# LOC100792682 – Uncharacterized protein, Glycine max

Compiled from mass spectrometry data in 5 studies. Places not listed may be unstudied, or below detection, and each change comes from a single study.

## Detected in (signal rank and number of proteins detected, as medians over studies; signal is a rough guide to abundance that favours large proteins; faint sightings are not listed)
  alternative protein food [rank 1200 of 4300 (1 study)]
  leaf [rank 1800 of 4500 (2 studies, 860 to 2700)]
  radicle [rank 1700 of 3100 (1 study)]
  root [rank 3000 of 5500 (1 study)]